## adpgk (ADP-dependent glucokinase), Danio rerio [A0A286YBG9]

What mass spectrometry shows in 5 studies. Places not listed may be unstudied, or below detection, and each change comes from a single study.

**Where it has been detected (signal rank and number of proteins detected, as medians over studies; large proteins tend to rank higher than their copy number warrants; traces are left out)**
gastrointestinal tract [no. 1100 of 1700 (1 study)]
larval trunk [no. 3000 of 5700 (1 study)]
PAC2 cells [no. 3600 of 6400 (1 study)]
sperm [no. 3300 of 4700 (1 study)]
atrium [no. 3600 of 5300 (1 study)]

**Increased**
day 14 (stationary phase) vs day 8 (exponential phase) [zebrafish PAC2 embryonic cell line cultured cells]: 1.6x (n=4)
day 28 (late stationary phase) vs day 4 (early exponential phase) [zebrafish PAC2 embryonic cell line cultured cells]: 2.1x (n=3)
day 18 (early stationary phase) vs day 7 (mid-exponential phase) [zebrafish PAC2 embryonic cell line cultured cells]: 1.9x (n=3)